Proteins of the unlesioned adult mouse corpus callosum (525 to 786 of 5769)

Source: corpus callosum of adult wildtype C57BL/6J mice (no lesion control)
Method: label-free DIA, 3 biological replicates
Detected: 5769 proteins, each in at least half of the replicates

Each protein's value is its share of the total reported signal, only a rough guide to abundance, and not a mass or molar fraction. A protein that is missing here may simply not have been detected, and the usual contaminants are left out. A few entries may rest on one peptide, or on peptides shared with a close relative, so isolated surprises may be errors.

Ras-related protein Rab-1A (Rab1a)	0.022%
Inorganic pyrophosphatase (Ppa1)	0.022%
T-complex protein 1 subunit zeta (Cct6a)	0.022%
Phytanoyl-CoA hydroxylase-interacting protein (Phyhip)	0.022%
UMP-CMP kinase (Cmpk1)	0.022%
Inactive dipeptidyl peptidase 10 (Dpp10)	0.022%
Dual specificity calcium/calmodulin-dependent 3',5'-cyclic nucleotide phosphodiesterase 1B (Pde1b)	0.022%
Adenosylhomocysteinase (Ahcy)	0.022%
CLIP-associating protein 2 (Clasp2)	0.022%
Trifunctional enzyme subunit beta, mitochondrial (Hadhb)	0.022%
CYFIP-related Rac1 interactor A (Cyria)	0.022%
Protein kinase C epsilon type (Prkce)	0.022%
Glutamine amidotransferase-like class 1 domain-containing protein 3, mitochondrial (Gatd3)	0.021%
RNA-splicing ligase RtcB homolog (Rtcb)	0.021%
Talin-2 (Tln2)	0.021%
Tripeptidyl-peptidase 2 (Tpp2)	0.021%
Hippocalcin-like protein 4 (Hpcal4)	0.021%
Homer protein homolog 1 (Homer1)	0.021%
Isoaspartyl peptidase/L-asparaginase (Asrgl1)	0.021%
Prolow-density lipoprotein receptor-related protein 1 (Lrp1)	0.021%
Serine--tRNA ligase, cytoplasmic (Sars1)	0.021%
Poly(rC)-binding protein 2 (Pcbp2)	0.021%
Gephyrin (Gphn)	0.021%
TOM1-like protein 2 (Tom1l2)	0.021%
V-type proton ATPase 16 kDa proteolipid subunit c (Atp6v0c)	0.021%
Neurocan core protein (Ncan)	0.021%
Carbonyl reductase [NADPH] 3 (Cbr3)	0.021%
Protein tweety homolog 1 (Ttyh1)	0.021%
Sodium- and chloride-dependent GABA transporter 1 (Slc6a1)	0.021%
Glycerol-3-phosphate dehydrogenase [NAD(+)], cytoplasmic (Gpd1)	0.021%
MAP kinase-activating death domain protein (Madd)	0.021%
Aspartate--tRNA ligase, cytoplasmic (Dars1)	0.021%
Poly(rC)-binding protein 1 (Pcbp1)	0.02%
Cell adhesion molecule 3 (Cadm3)	0.02%
ATP synthase F(1) complex subunit delta, mitochondrial (Atp5f1d)	0.02%
DNA damage-binding protein 1 (Ddb1)	0.02%
Opioid-binding protein/cell adhesion molecule-like (Opcml)	0.02%
Cytoplasmic aconitate hydratase (Aco1)	0.02%
Histone H1.3 (H1-3)	0.02%
NADH dehydrogenase [ubiquinone] 1 alpha subcomplex subunit 8 (Ndufa8)	0.02%
Septin-6 (Septin6)	0.02%
Polyadenylate-binding protein 1 (Pabpc1)	0.02%
Spliceosome RNA helicase Ddx39b (Ddx39b)	0.02%
Sorting and assembly machinery component 50 homolog (Samm50)	0.02%
Large ribosomal subunit protein uL4 (Rpl4)	0.02%
Septin-8 (Septin8)	0.02%
Liprin-alpha-3 (Ppfia3)	0.02%
Heterogeneous nuclear ribonucleoprotein U (Hnrnpu)	0.02%
Actin-related protein 2/3 complex subunit 5-like protein (Arpc5l)	0.02%
Actin-binding protein WASF1 (Wasf1)	0.02%
Galectin-related protein (Lgalsl)	0.02%
Unconventional myosin-XVIIIa (Myo18a)	0.02%
Heterogeneous nuclear ribonucleoprotein D0 (Hnrnpd)	0.019%
Eukaryotic translation initiation factor 5A-1 (Eif5a)	0.019%
Protein phosphatase 1 regulatory subunit 1B (Ppp1r1b)	0.019%
Small ribosomal subunit protein uS9 (Rps16)	0.019%
Phosphatidylinositol 4-phosphate 5-kinase type-1 gamma (Pip5k1c)	0.019%
Importin-5 (Ipo5)	0.019%
Sepiapterin reductase (Spr)	0.019%
Hsc70-interacting protein (St13)	0.019%
Serine/threonine-protein kinase PAK 1 (Pak1)	0.019%
Vesicle-associated membrane protein-associated protein B (Vapb)	0.019%
Isoleucine--tRNA ligase, mitochondrial (Iars2)	0.019%
Mitochondrial pyruvate carrier 2 (Mpc2)	0.019%
Cell adhesion molecule 4 (Cadm4)	0.019%
Cytoskeleton-associated protein 5 (Ckap5)	0.019%
Isocitrate dehydrogenase [NADP], mitochondrial (Idh2)	0.019%
Cytoplasmic dynein 1 light intermediate chain 1 (Dync1li1)	0.019%
Endonuclease domain-containing 1 protein (Endod1)	0.019%
Synaptopodin (Synpo)	0.019%
Neurocalcin-delta (Ncald)	0.019%
ATPase family AAA domain-containing protein 3A (Atad3a)	0.019%
Asparagine--tRNA ligase, cytoplasmic (Nars1)	0.019%
Aldo-keto reductase family 1 member B1 (Akr1b1)	0.019%
Calcium-dependent secretion activator 2 (Cadps2)	0.019%
Calmodulin regulator protein PCP4 (Pcp4)	0.019%
Protein PALS2 (Pals2)	0.019%
Solute carrier family 2, facilitated glucose transporter member 3 (Slc2a3)	0.019%
Plastin-3 (Pls3)	0.019%
Kinesin heavy chain isoform 5C (Kif5c)	0.018%
NADH dehydrogenase [ubiquinone] 1 subunit C2 (Ndufc2)	0.018%
NADH dehydrogenase [ubiquinone] 1 alpha subcomplex subunit 6 (Ndufa6)	0.018%
Actin-related protein 2/3 complex subunit 3 (Arpc3)	0.018%
NADH dehydrogenase [ubiquinone] 1 beta subcomplex subunit 4 (Ndufb4)	0.018%
Sodium channel protein type 2 subunit alpha (Scn2a)	0.018%
Probable ATP-dependent RNA helicase DDX17 (Ddx17)	0.018%
Gamma-adducin (Add3)	0.018%
Proteasome subunit alpha type-1 (Psma1)	0.018%
NADH dehydrogenase [ubiquinone] 1 beta subcomplex subunit 6 (Ndufb6)	0.018%
Receptor-type tyrosine-protein phosphatase zeta (Ptprz1)	0.018%
Ras-related protein Rap-2b (Rap2b)	0.018%
Rho guanine nucleotide exchange factor 2 (Arhgef2)	0.018%
Protein-tyrosine kinase 2-beta (Ptk2b)	0.018%
Sodium/potassium-transporting ATPase subunit alpha-4 (Atp1a4)	0.018%
Programmed cell death 6-interacting protein (Pdcd6ip)	0.018%
Guanine nucleotide-binding protein subunit beta-5 (Gnb5)	0.018%
Small ribosomal subunit protein eS4 (Rps4x)	0.018%
Cytosolic non-specific dipeptidase (Cndp2)	0.018%
SH3-containing GRB2-like protein 3-interacting protein 1 (Sgip1)	0.018%
26S proteasome non-ATPase regulatory subunit 2 (Psmd2)	0.018%
Small ribosomal subunit protein RACK1 (Rack1)	0.018%
Core histone macro-H2A.1 (Macroh2a1)	0.018%
Unconventional myosin-Id (Myo1d)	0.018%
Cytochrome b-c1 complex subunit 10 (Uqcr11)	0.018%
Apolipoprotein E (Apoe)	0.018%
Polyadenylate-binding protein 2 (Pabpn1)	0.018%
Protein phosphatase methylesterase 1 (Ppme1)	0.018%
SEC14-like protein 2 (Sec14l2)	0.017%
Phytanoyl-CoA hydroxylase-interacting protein-like (Phyhipl)	0.017%
MAP7 domain-containing protein 2 (Map7d2)	0.017%
Myosin-9 (Myh9)	0.017%
Exportin-1 (Xpo1)	0.017%
Plastin-2 (Lcp1)	0.017%
Rho-associated protein kinase 2 (Rock2)	0.017%
Guanine nucleotide-binding protein G(s) subunit alpha isoforms short (Gnas)	0.017%
Tryptophan--tRNA ligase, cytoplasmic (Wars1)	0.017%
Sideroflexin-5 (Sfxn5)	0.017%
ATP synthase F(0) complex subunit 8 (Mtatp8)	0.017%
Amine oxidase [flavin-containing] A (Maoa)	0.017%
Atlastin-1 (Atl1)	0.017%
5'-3' exonuclease PLD3 (Pld3)	0.017%
Heat shock 70 kDa protein 13 (Hspa13)	0.017%
Leucine--tRNA ligase, cytoplasmic (Lars1)	0.017%
ArfGAP with dual PH domains 1 (Adap1)	0.017%
CB1 cannabinoid receptor-interacting protein 1 (Cnrip1)	0.017%
Synaptic vesicle membrane protein VAT-1 homolog (Vat1)	0.017%
Kinesin-like protein KIF2A (Kif2a)	0.017%
Peroxiredoxin-like 2A (Prxl2a)	0.017%
Acyl-coenzyme A thioesterase 9, mitochondrial (Acot9)	0.017%
Basement membrane-specific heparan sulfate proteoglycan core protein (Hspg2)	0.017%
Catenin delta-2 (Ctnnd2)	0.017%
Inositol-3-phosphate synthase 1 (Isyna1)	0.017%
Calcineurin subunit B type 1 (Ppp3r1)	0.017%
Tripartite motif-containing protein 2 (Trim2)	0.017%
Secretory carrier-associated membrane protein 5 (Scamp5)	0.017%
Disintegrin and metalloproteinase domain-containing protein 22 (Adam22)	0.017%
Protein RUFY3 (Rufy3)	0.016%
Long-chain specific acyl-CoA dehydrogenase, mitochondrial (Acadl)	0.016%
Src substrate cortactin (Cttn)	0.016%
Small ribosomal subunit protein uS2 (Rpsa)	0.016%
Twinfilin-2 (Twf2)	0.016%
Vesicular glutamate transporter 1 (Slc17a7)	0.016%
Exportin-2 (Cse1l)	0.016%
Glutamate receptor 1 (Gria1)	0.016%
MICOS complex subunit Mic26 (Apoo)	0.016%
Peptidyl-prolyl cis-trans isomerase D (Ppid)	0.016%
Cell adhesion molecule 2 (Cadm2)	0.016%
Sodium/potassium-transporting ATPase subunit beta-3 (Atp1b3)	0.016%
UDP-N-acetylglucosamine--peptide N-acetylglucosaminyltransferase 110 kDa subunit (Ogt)	0.016%
Protein-L-isoaspartate(D-aspartate) O-methyltransferase (Pcmt1)	0.016%
Annexin A7 (Anxa7)	0.016%
Propionyl-CoA carboxylase beta chain, mitochondrial (Pccb)	0.016%
Metabotropic glutamate receptor 2 (Grm2)	0.016%
Nucleosome assembly protein 1-like 1 (Nap1l1)	0.016%
Serine/threonine-protein phosphatase 2A 55 kDa regulatory subunit B alpha isoform (Ppp2r2a)	0.016%
RasGAP-activating-like protein 1 (Rasal1)	0.016%
Protein disulfide-isomerase (P4hb)	0.016%
CD166 antigen (Alcam)	0.016%
Neural cell adhesion molecule 2 (Ncam2)	0.016%
Leukotriene A-4 hydrolase (Lta4h)	0.016%
cAMP and cAMP-inhibited cGMP 3',5'-cyclic phosphodiesterase 10A (Pde10a)	0.016%
Tyrosine--tRNA ligase, cytoplasmic (Yars1)	0.016%
NSFL1 cofactor p47 (Nsfl1c)	0.016%
Serine/threonine-protein kinase PAK 3 (Pak3)	0.016%
Disks large homolog 3 (Dlg3)	0.016%
Guanine nucleotide-binding protein G(i) subunit alpha-1 (Gnai1)	0.016%
Cyclin-dependent kinase 5 (Cdk5)	0.016%
Adaptin ear-binding coat-associated protein 1 (Necap1)	0.016%
UTP--glucose-1-phosphate uridylyltransferase (Ugp2)	0.016%
Thiosulfate sulfurtransferase (Tst)	0.016%
Vesicle-associated membrane protein-associated protein A (Vapa)	0.016%
GMP synthase [glutamine-hydrolyzing] (Gmps)	0.016%
Synaptic vesicle membrane protein VAT-1 homolog-like (Vat1l)	0.016%
Glucose-6-phosphate 1-dehydrogenase X (G6pdx)	0.015%
Glycine--tRNA ligase (Gars1)	0.015%
Coronin-1C (Coro1c)	0.015%
Transmembrane protein 65 (Tmem65)	0.015%
AP-2 complex subunit sigma (Ap2s1)	0.015%
Proteasome subunit beta type-1 (Psmb1)	0.015%
RAB11-binding protein RELCH (Relch)	0.015%
Striatin-3 (Strn3)	0.015%
Small ribosomal subunit protein uS4 (Rps9)	0.015%
NADH dehydrogenase [ubiquinone] iron-sulfur protein 7, mitochondrial (Ndufs7)	0.015%
Small ribosomal subunit protein eS10 (Rps10)	0.015%
Glycolipid transfer protein (Gltp)	0.015%
Haloacid dehalogenase-like hydrolase domain-containing protein 2 (Hdhd2)	0.015%
Lon protease homolog, mitochondrial (Lonp1)	0.015%
Adenylosuccinate synthetase isozyme 1 (Adss1)	0.015%
Importin-7 (Ipo7)	0.015%
D-dopachrome decarboxylase (Ddt)	0.015%
Glyoxylate reductase/hydroxypyruvate reductase (Grhpr)	0.015%
Serine/threonine-protein phosphatase 2A activator (Ptpa)	0.015%
Phosphatidylinositol-3-phosphatase SAC1 (Sacm1l)	0.015%
Long-chain-fatty-acid--CoA ligase ACSBG1 (Acsbg1)	0.015%
Protein MAL2 (Mal2)	0.015%
SH3 and multiple ankyrin repeat domains protein 1 (Shank1)	0.015%
Synaptosomal-associated protein 47 (Snap47)	0.015%
Protein kinase C alpha type (Prkca)	0.015%
Acylglycerol kinase, mitochondrial (Agk)	0.015%
Receptor-type tyrosine-protein phosphatase delta (Ptprd)	0.015%
Ras-related protein Rab-1B (Rab1b)	0.015%
Dematin (Dmtn)	0.015%
Histidine--tRNA ligase, cytoplasmic (Hars1)	0.015%
Proteasome subunit alpha type-7 (Psma7)	0.015%
Syntaxin-12 (Stx12)	0.015%
GTP-binding protein Di-Ras2 (Diras2)	0.015%
Protein NDRG3 (Ndrg3)	0.015%
Protein phosphatase 1E (Ppm1e)	0.015%
NCK-interacting protein with SH3 domain (Nckipsd)	0.014%
Dolichyl-diphosphooligosaccharide--protein glycosyltransferase subunit 1 (Rpn1)	0.014%
Tubulin beta-2B chain (Tubb2b)	0.014%
Ras-related protein Rab-18 (Rab18)	0.014%
Serine racemase (Srr)	0.014%
Abl interactor 1 (Abi1)	0.014%
Glutamate receptor ionotropic, NMDA 1 (Grin1)	0.014%
cAMP-dependent protein kinase catalytic subunit alpha (Prkaca)	0.014%
Kelch repeat and BTB domain-containing protein 11 (Kbtbd11)	0.014%
Activator of 90 kDa heat shock protein ATPase homolog 1 (Ahsa1)	0.014%
Glycogen synthase kinase-3 beta (Gsk3b)	0.014%
Epidermal growth factor receptor substrate 15-like 1 (Eps15l1)	0.014%
Active breakpoint cluster region-related protein (Abr)	0.014%
Neural cell adhesion molecule L1 (L1cam)	0.014%
Cathepsin B (Ctsb)	0.014%
Neutral cholesterol ester hydrolase 1 (Nceh1)	0.014%
S-formylglutathione hydrolase (Esd)	0.014%
Ribose-phosphate pyrophosphokinase 1 (Prps1)	0.014%
(E3-independent) E2 ubiquitin-conjugating enzyme UBE2O (Ube2o)	0.014%
Eukaryotic translation initiation factor 3 subunit A (Eif3a)	0.014%
Phosphatidylinositol transfer protein alpha isoform (Pitpna)	0.014%
Protein phosphatase 1H (Ppm1h)	0.014%
Phosphatidylinositol 5-phosphate 4-kinase type-2 beta (Pip4k2b)	0.014%
Neurexin-1 (Nrxn1)	0.014%
Large ribosomal subunit protein uL10 (Rplp0)	0.014%
NADH-ubiquinone oxidoreductase chain 5 (Mtnd5)	0.014%
Prostaglandin E synthase 3 (Ptges3)	0.014%
5'-nucleotidase domain-containing protein 3 (Nt5dc3)	0.014%
Dual specificity calcium/calmodulin-dependent 3',5'-cyclic nucleotide phosphodiesterase 1A (Pde1a)	0.014%
F-box/LRR-repeat protein 16 (Fbxl16)	0.014%
Ganglioside-induced differentiation-associated protein 1-like 1 (Gdap1l1)	0.014%
Thimet oligopeptidase (Thop1)	0.014%
Huntingtin (Htt)	0.014%
Rho GTPase-activating protein 1 (Arhgap1)	0.014%
Casein kinase II subunit alpha (Csnk2a1)	0.014%
3-ketoacyl-CoA thiolase, mitochondrial (Acaa2)	0.014%
Calbindin (Calb1)	0.014%
Tenascin (Tnc)	0.014%
Plexin-A4 (Plxna4)	0.014%
Solute carrier family 12 member 2 (Slc12a2)	0.014%
Glutamate decarboxylase 2 (Gad2)	0.014%
ATP-dependent RNA helicase A (Dhx9)	0.013%
Pyruvate dehydrogenase protein X component, mitochondrial (Pdhx)	0.013%
3'(2'),5'-bisphosphate nucleotidase 1 (Bpnt1)	0.013%
Amylo-1,6-glucosidase, 4-alpha-glucanotransferase (Agl)	0.013%
V-type proton ATPase subunit S1 (Atp6ap1)	0.013%
Abl interactor 2 (Abi2)	0.013%
Large ribosomal subunit protein uL30 (Rpl7)	0.013%
Glycerol kinase (Gk)	0.013%
Phospholipid phosphatase 3 (Plpp3)	0.013%
Potassium voltage-gated channel subfamily A member 2 (Kcna2)	0.013%
IQ motif and SEC7 domain-containing protein 2 (Iqsec2)	0.013%
NADP-dependent malic enzyme (Me1)	0.013%
NADH dehydrogenase [ubiquinone] 1 alpha subcomplex subunit 2 (Ndufa2)	0.013%